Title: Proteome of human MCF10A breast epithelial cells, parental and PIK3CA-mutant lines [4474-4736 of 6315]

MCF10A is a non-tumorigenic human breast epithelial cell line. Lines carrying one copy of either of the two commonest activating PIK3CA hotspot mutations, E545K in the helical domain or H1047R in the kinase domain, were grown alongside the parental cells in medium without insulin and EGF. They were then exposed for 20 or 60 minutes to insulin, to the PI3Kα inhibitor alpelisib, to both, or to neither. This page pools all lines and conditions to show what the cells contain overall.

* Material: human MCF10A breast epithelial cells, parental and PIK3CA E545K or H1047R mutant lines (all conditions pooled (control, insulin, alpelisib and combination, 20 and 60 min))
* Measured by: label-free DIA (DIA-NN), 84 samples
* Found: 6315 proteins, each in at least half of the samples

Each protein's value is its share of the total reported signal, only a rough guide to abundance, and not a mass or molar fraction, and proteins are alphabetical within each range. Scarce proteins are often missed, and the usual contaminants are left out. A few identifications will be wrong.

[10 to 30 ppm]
* ABCC3 ATP-binding cassette sub-family C member 3 [O15438]
* ADGRG1 Adhesion G-protein coupled receptor G1 [Q9Y653]
* AFG2B ATPase family gene 2 protein homolog B [Q9BVQ7]
* AGL Glycogen debranching enzyme [P35573]
* AJUBA LIM domain-containing protein ajuba [Q96IF1]
* ALAS1 5-aminolevulinate synthase, non-specific, mitochondrial [P13196]
* ALG12 Dol-P-Man:Man(7)GlcNAc(2)-PP-Dol alpha-1,6-mannosyltransferase [Q9BV10]
* AMOTL1 Angiomotin-like protein 1 [Q8IY63]
* ANKRD13A Ankyrin repeat domain-containing protein 13A [Q8IZ07]
* ANKRD28 Serine/threonine-protein phosphatase 6 regulatory ankyrin repeat subunit A [O15084]
* ARFGAP3 ADP-ribosylation factor GTPase-activating protein 3 [Q9NP61]
* ARFRP1 ADP-ribosylation factor-related protein 1 [Q13795]
* ARHGEF12 Rho guanine nucleotide exchange factor 12 [Q9NZN5]
* ARHGEF18 Rho guanine nucleotide exchange factor 18 [Q6ZSZ5]
* ARID4B AT-rich interactive domain-containing protein 4B [Q4LE39]
* ARL15 ADP-ribosylation factor-like protein 15 [Q9NXU5]
* ARMH3 Armadillo-like helical domain-containing protein 3 [Q5T2E6]
* ARVCF Splicing regulator ARVCF [O00192]
* ATG4B Cysteine protease ATG4B [Q9Y4P1]
* B3GALT6 Beta-1,3-galactosyltransferase 6 [Q96L58]
* B3GAT3 Galactosylgalactosylxylosylprotein 3-beta-glucuronosyltransferase 3 [O94766]
* B3GLCT Beta-1,3-glucosyltransferase [Q6Y288]
* BANP Protein BANP [Q8N9N5]
* BBX HMG box transcription factor BBX [Q8WY36]
* BCAM Basal cell adhesion molecule [P50895]
* BIN3 Bridging integrator 3 [Q9NQY0]
* BMPR2 Bone morphogenetic protein receptor type-2 [Q13873]
* C18orf21 UPF0711 protein C18orf21 [Q32NC0]
* C1orf21 Uncharacterized protein C1orf21 [Q9H246]
* C9orf78 Splicing factor C9orf78 [Q9NZ63]
* CACTIN Splicing factor Cactin [Q8WUQ7]
* CADM4 Cell adhesion molecule 4 [Q8NFZ8]
* CBFB Core-binding factor subunit beta [Q13951]
* CBLL1 E3 ubiquitin-protein ligase Hakai [Q75N03]
* CCDC43 Coiled-coil domain-containing protein 43 [Q96MW1]
* CDA Cytidine deaminase [P32320]
* CDC42BPG Serine/threonine-protein kinase MRCK gamma [Q6DT37]
* CDK19 Cyclin-dependent kinase 19 [Q9BWU1]
* CDK5 Cyclin-dependent kinase 5 [Q00535]
* CDK6 Cyclin-dependent kinase 6 [Q00534]
* CEP170B Centrosomal protein of 170 kDa protein B [Q9Y4F5]
* CHD1 Chromodomain-helicase-DNA-binding protein 1 [O14646]
* CHDH Choline dehydrogenase, mitochondrial [Q8NE62]
* CHMP4A Charged multivesicular body protein 4a [Q9BY43]
* CHORDC1 Cysteine and histidine-rich domain-containing protein 1 [Q9UHD1]
* CIAO1 Probable cytosolic iron-sulfur protein assembly protein CIAO1 [O76071]
* CIAO2A Cytosolic iron-sulfur assembly component 2A [Q9H5X1]
* CIB1 Calcium and integrin-binding protein 1 [Q99828]
* CNNM3 Metal transporter CNNM3 [Q8NE01]
* COA4 Cytochrome c oxidase assembly factor 4 homolog, mitochondrial [Q9NYJ1]
* COASY Bifunctional coenzyme A synthase [Q13057]
* COL4A1 Collagen alpha-1(IV) chain [P02462]
* COMMD3 COMM domain-containing protein 3 [Q9UBI1]
* CPNE8 Copine-8 [Q86YQ8]
* CTDSPL2 CTD small phosphatase-like protein 2 [Q05D32]
* CTTNBP2NL CTTNBP2 N-terminal-like protein [Q9P2B4]
* CWF19L1 CWF19-like protein 1 [Q69YN2]
* DAAM1 Disheveled-associated activator of morphogenesis 1 [Q9Y4D1]
* DDAH2 Putative hydrolase DDAH2 [O95865]
* DFFA DNA fragmentation factor subunit alpha [O00273]
* DHX34 Probable ATP-dependent RNA helicase DHX34 [Q14147]
* DKK3 Dickkopf-related protein 3 [Q9UBP4]
* DMKN Dermokine [Q6E0U4]
* DNAJC17 DnaJ homolog subfamily C member 17 [Q9NVM6]
* DOHH Deoxyhypusine hydroxylase [Q9BU89]
* DPYSL3 Dihydropyrimidinase-related protein 3 [Q14195]
* DTX3L E3 ubiquitin-protein ligase DTX3L [Q8TDB6]
* DYRK1B Dual specificity tyrosine-phosphorylation-regulated kinase 1B [Q9Y463]
* EEFSEC Selenocysteine-specific elongation factor [P57772]
* EFCAB14 EF-hand calcium-binding domain-containing protein 14 [O75071]
* EFNA1 Ephrin-A1 [P20827]
* EIF2D Eukaryotic translation initiation factor 2D [P41214]
* ELOVL7 Very long chain fatty acid elongase 7 [A1L3X0]
* ELP2 Elongator complex protein 2 [Q6IA86]
* ELP3 Elongator complex protein 3 [Q9H9T3]
* EMC9 ER membrane protein complex subunit 9 [Q9Y3B6]
* ENTPD6 Ectonucleoside triphosphate diphosphohydrolase 6 [O75354]
* EPHA1 Ephrin type-A receptor 1 [P21709]
* FBN2 Fibrillin-2 [P35556]
* FHIP2A FHF complex subunit HOOK interacting protein 2A [Q5W0V3]
* FN1 Fibronectin [P02751]
* FRYL Protein furry homolog-like [O94915]
* FYCO1 FYVE and coiled-coil domain-containing protein 1 [Q9BQS8]
* FZD2 Frizzled-2 [Q14332]
* GCLC Glutamate--cysteine ligase catalytic subunit [P48506]
* GIT1 ARF GTPase-activating protein GIT1 [Q9Y2X7]
* GLI3 Transcriptional activator GLI3 [P10071]
* GLTP Glycolipid transfer protein [Q9NZD2]
* GMDS GDP-mannose 4,6 dehydratase [O60547]
* GPALPP1 GPALPP motifs-containing protein 1 [Q8IXQ4]
* GPAT4 Glycerol-3-phosphate acyltransferase 4 [Q86UL3]
* GRPEL2 GrpE protein homolog 2, mitochondrial [Q8TAA5]
* GTF2H5 General transcription factor IIH subunit 5 [Q6ZYL4]
* GTPBP3 5-taurinomethyluridine-[tRNA] synthase subunit GTPB3, mitochondrial [Q969Y2]
* HACL1 2-hydroxyacyl-CoA lyase 1 [Q9UJ83]
* HAUS7 HAUS augmin-like complex subunit 7 [Q99871]
* HECTD3 E3 ubiquitin-protein ligase HECTD3 [Q5T447]
* HELZ Probable helicase with zinc finger domain [P42694]
* HIRA Protein HIRA [P54198]
* HMGCR 3-hydroxy-3-methylglutaryl-coenzyme A reductase [P04035]
* HSP90AB4P Putative heat shock protein HSP 90-beta 4 [Q58FF6]
* IKZF2 Zinc finger protein Helios [Q9UKS7]
* INAVA Innate immunity activator protein [Q3KP66]
* INPP4B Inositol polyphosphate 4-phosphatase type II [O15327]
* INPP5K Inositol polyphosphate 5-phosphatase K [Q9BT40]
* IRF1 Interferon regulatory factor 1 [P10914]
* IRF2BP1 Interferon regulatory factor 2-binding protein 1 [Q8IU81]
* IRS2 Insulin receptor substrate 2 [Q9Y4H2]
* ISG20L2 Interferon-stimulated 20 kDa exonuclease-like 2 [Q9H9L3]
* ITGB5 Integrin beta-5 [P18084]
* KANSL3 KAT8 regulatory NSL complex subunit 3 [Q9P2N6]
* KDM1B Lysine-specific histone demethylase 2 [Q8NB78]
* KEAP1 Kelch-like ECH-associated protein 1 [Q14145]
* KLK10 Kallikrein-10 [O43240]
* L3MBTL3 Lethal(3)malignant brain tumor-like protein 3 [Q96JM7]
* LAMTOR4 Ragulator complex protein LAMTOR4 [Q0VGL1]
* LANCL2 LanC-like protein 2 [Q9NS86]
* LCN2 Neutrophil gelatinase-associated lipocalin [P80188]
* LDB2/LDB1 LIM domain-binding protein 2 [O43679]
* LDLRAP1 Low density lipoprotein receptor adapter protein 1 [Q5SW96]
* LIMCH1 LIM and calponin homology domains-containing protein 1 [Q9UPQ0]
* LRRFIP2 Leucine-rich repeat flightless-interacting protein 2 [Q9Y608]
* LY75 Lymphocyte antigen 75 [O60449]
* LZIC Protein LZIC [Q8WZA0]
* MACO1 Macoilin [Q8N5G2]
* MAD2L1 Mitotic spindle assembly checkpoint protein MAD2A [Q13257]
* MAP3K20 Mitogen-activated protein kinase kinase kinase 20 [Q9NYL2]
* MAPK9 Mitogen-activated protein kinase 9 [P45984]
* MAPKBP1 Mitogen-activated protein kinase-binding protein 1 [O60336]
* MARCHF6 E3 ubiquitin-protein ligase MARCHF6 [O60337]
* MED27 Mediator of RNA polymerase II transcription subunit 27 [Q6P2C8]
* METTL1 tRNA (guanine-N(7)-)-methyltransferase [Q9UBP6]
* METTL13 eEF1A lysine and N-terminal methyltransferase [Q8N6R0]
* MIOS GATOR2 complex protein MIOS [Q9NXC5]
* MKLN1 Muskelin [Q9UL63]
* MLST8 Target of rapamycin complex subunit LST8 [Q9BVC4]
* MSH3 DNA mismatch repair protein Msh3 [P20585]
* MTFR1 Mitochondrial fission regulator 1 [Q15390]
* MTHFS 5-formyltetrahydrofolate cyclo-ligase [P49914]
* MYO5A Unconventional myosin-Va [Q9Y4I1]
* NAA20 N-alpha-acetyltransferase 20 [P61599]
* NAA35 N-alpha-acetyltransferase 35, NatC auxiliary subunit [Q5VZE5]
* NAPRT Nicotinate phosphoribosyltransferase [Q6XQN6]
* NDST1 Bifunctional heparan sulfate N-deacetylase/N-sulfotransferase 1 [P52848]
* NDUFAF6 NADH dehydrogenase (ubiquinone) complex I, assembly factor 6 [Q330K2]
* NEK9 Serine/threonine-protein kinase Nek9 [Q8TD19]
* NFKB1 Nuclear factor NF-kappa-B p105 subunit [P19838]
* NHLRC2 NHL repeat-containing protein 2 [Q8NBF2]
* NOTCH3 Neurogenic locus notch homolog protein 3 [Q9UM47]
* NR2F6 Nuclear receptor subfamily 2 group F member 6 [P10588]
* NSD2 Histone-lysine N-methyltransferase NSD2 [O96028]
* NSMCE3 Non-structural maintenance of chromosomes element 3 homolog [Q96MG7]
* NT5C2 Cytosolic purine 5'-nucleotidase [P49902]
* NT5DC1 5'-nucleotidase domain-containing protein 1 [Q5TFE4]
* NTMT1 N-terminal Xaa-Pro-Lys N-methyltransferase 1 [Q9BV86]
* NUBP1 Cytosolic Fe-S cluster assembly factor NUBP1 [P53384]
* NUBP2 Cytosolic Fe-S cluster assembly factor NUBP2 [Q9Y5Y2]
* NUDT2 Bis(5'-nucleosyl)-tetraphosphatase [asymmetrical] [P50583]
* NUDT6 Nucleoside diphosphate-linked moiety X motif 6 [P53370]
* OCRL Inositol polyphosphate 5-phosphatase OCRL [Q01968]
* OMA1 Metalloendopeptidase OMA1, mitochondrial [Q96E52]
* ORC2 Origin recognition complex subunit 2 [Q13416]
* ORC3 Origin recognition complex subunit 3 [Q9UBD5]
* OSTF1 Osteoclast-stimulating factor 1 [Q92882]
* PARS2 Probable proline--tRNA ligase, mitochondrial [Q7L3T8]
* PDK2 [Pyruvate dehydrogenase (acetyl-transferring)] kinase isozyme 2, mitochondrial [Q15119]
* PDK3 [Pyruvate dehydrogenase (acetyl-transferring)] kinase isozyme 3, mitochondrial [Q15120]
* PDSS1 All trans-polyprenyl-diphosphate synthase PDSS1 [Q5T2R2]
* PLEKHA1 Pleckstrin homology domain-containing family A member 1 [Q9HB21]
* PLXNA2 Plexin-A2 [O75051]
* PM20D2 Xaa-Arg dipeptidase [Q8IYS1]
* PNISR Arginine/serine-rich protein PNISR [Q8TF01]
* POLD2 DNA polymerase delta subunit 2 [P49005]
* POLR3B DNA-directed RNA polymerase III subunit RPC2 [Q9NW08]
* POMGNT1 Protein O-linked-mannose beta-1,2-N-acetylglucosaminyltransferase 1 [Q8WZA1]
* POU2F1 POU domain, class 2, transcription factor 1 [P14859]
* PPM1B Protein phosphatase 1B [O75688]
* PPP6C Serine/threonine-protein phosphatase 6 catalytic subunit [O00743]
* PRDM2 PR domain zinc finger protein 2 [Q13029]
* PRPS1 Ribose-phosphate pyrophosphokinase 1 [P60891]
* PTPN6 Tyrosine-protein phosphatase non-receptor type 6 [P29350]
* PTPRM Receptor-type tyrosine-protein phosphatase mu [P28827]
* PYCR3 Pyrroline-5-carboxylate reductase 3 [Q53H96]
* Q6ZSR9 Uncharacterized protein FLJ45252
* QTRT2 Queuine tRNA-ribosyltransferase accessory subunit 2 [Q9H974]
* RAB24 Ras-related protein Rab-24 [Q969Q5]
* RAB43 Ras-related protein Rab-43 [Q86YS6]
* RAB4B Ras-related protein Rab-4B [P61018]
* RANBP10 Ran-binding protein 10 [Q6VN20]
* RAVER2 Ribonucleoprotein PTB-binding 2 [Q9HCJ3]
* RMND1 Required for meiotic nuclear division protein 1 homolog [Q9NWS8]
* RMND5A E3 ubiquitin-protein transferase RMND5A [Q9H871]
* RPAP3 RNA polymerase II-associated protein 3 [Q9H6T3]
* RRM1 Ribonucleoside-diphosphate reductase large subunit [P23921]
* RSRC2 Arginine/serine-rich coiled-coil protein 2 [Q7L4I2]
* RUSF1 RUS family member 1 [Q96GQ5]
* SAMD1 Sterile alpha motif domain-containing protein 1 [Q6SPF0]
* SAMHD1 Deoxynucleoside triphosphate triphosphohydrolase SAMHD1 [Q9Y3Z3]
* SCRN3 Secernin-3 [Q0VDG4]
* SEMA3F Semaphorin-3F [Q13275]
* SEMA4B Semaphorin-4B [Q9NPR2]
* SETD1A Histone-lysine N-methyltransferase SETD1A [O15047]
* SETD2 Histone-lysine N-methyltransferase SETD2 [Q9BYW2]
* SLC27A1 Long-chain fatty acid transport protein 1 [Q6PCB7]
* SLC30A6 Zinc transporter 6 [Q6NXT4]
* SLC35F2 Solute carrier family 35 member F2 [Q8IXU6]
* SLC39A14 Metal cation symporter ZIP14 [Q15043]
* SNX18 Sorting nexin-18 [Q96RF0]
* SOWAHC Ankyrin repeat domain-containing protein SOWAHC [Q53LP3]
* SPPL2A Signal peptide peptidase-like 2A [Q8TCT8]
* STAM2 Signal transducing adapter molecule 2 [O75886]
* STEEP1 STING ER exit protein [Q9H5V9]
* STX3 Syntaxin-3 [Q13277]
* SUGP1 SURP and G-patch domain-containing protein 1 [Q8IWZ8]
* TAB1 TGF-beta-activated kinase 1 and MAP3K7-binding protein 1 [Q15750]
* TBC1D17 TBC1 domain family member 17 [Q9HA65]
* TBCD Tubulin-specific chaperone D [Q9BTW9]
* TDRD3 Tudor domain-containing protein 3 [Q9H7E2]
* TENM3 Teneurin-3 [Q9P273]
* TM7SF3 Transmembrane 7 superfamily member 3 [Q9NS93]
* TMEM120B Transmembrane protein 120B [A0PK00]
* TMEM132A Transmembrane protein 132A [Q24JP5]
* TMEM147 BOS complex subunit TMEM147 [Q9BVK8]
* TMEM154 Transmembrane protein 154 [Q6P9G4]
* TMEM260 Protein O-mannosyl-transferase TMEM260 [Q9NX78]
* TMEM30B Cell cycle control protein 50B [Q3MIR4]
* TMEM68 DGAT1/2-independent enzyme synthesizing storage lipids [Q96MH6]
* TOMM40L Mitochondrial import receptor subunit TOM40B [Q969M1]
* TOR2A Torsin-2A [Q5JU69]
* TPMT Thiopurine S-methyltransferase [P51580]
* TRAPPC11 Trafficking protein particle complex subunit 11 [Q7Z392]
* TRAPPC12 Trafficking protein particle complex subunit 12 [Q8WVT3]
* TRAPPC2L Trafficking protein particle complex subunit 2-like protein [Q9UL33]
* TRAPPC8 Trafficking protein particle complex subunit 8 [Q9Y2L5]
* TRIM32 E3 ubiquitin-protein ligase TRIM32 [Q13049]
* TRIM41 E3 ubiquitin-protein ligase TRIM41 [Q8WV44]
* TRIM56 E3 ubiquitin-protein ligase TRIM56 [Q9BRZ2]
* TRIP4 Activating signal cointegrator 1 [Q15650]
* TRPS1 Zinc finger transcription factor Trps1 [Q9UHF7]
* TRUB2 Pseudouridylate synthase TRUB2, mitochondrial [O95900]
* TTC7A Tetratricopeptide repeat protein 7A [Q9ULT0]
* TUBGCP2 Gamma-tubulin complex component 2 [Q9BSJ2]
* TUBGCP4 Gamma-tubulin complex component 4 [Q9UGJ1]
* UBE2H Ubiquitin-conjugating enzyme E2 H [P62256]
* UBE3A Ubiquitin-protein ligase E3A [Q05086]
* UCK2 Uridine-cytidine kinase 2 [Q9BZX2]
* USP36 Ubiquitin carboxyl-terminal hydrolase 36 [Q9P275]
* USP43 Ubiquitin carboxyl-terminal hydrolase 43 [Q70EL4]
* USP48 Ubiquitin carboxyl-terminal hydrolase 48 [Q86UV5]
* USP6NL USP6 N-terminal-like protein [Q92738]
* UXS1 UDP-glucuronic acid decarboxylase 1 [Q8NBZ7]
* VILL Villin-like protein [O15195]
* VPS13C Intermembrane lipid transfer protein VPS13C [Q709C8]
* WLS Protein wntless homolog [Q5T9L3]
* XPO4 Exportin-4 [Q9C0E2]
* XRCC4 DNA repair protein XRCC4 [Q13426]
* ZCCHC9 Zinc finger CCHC domain-containing protein 9 [Q8N567]
* ZDHHC21 Palmitoyltransferase ZDHHC21 [Q8IVQ6]
* ZFYVE16 Zinc finger FYVE domain-containing protein 16 [Q7Z3T8]
* ZFYVE21 Zinc finger FYVE domain-containing protein 21 [Q9BQ24]
* ZNF280C Zinc finger protein 280C [Q8ND82]
* ZNF318 Zinc finger protein 318 [Q5VUA4]
* ZPR1 Zinc finger protein ZPR1 [O75312]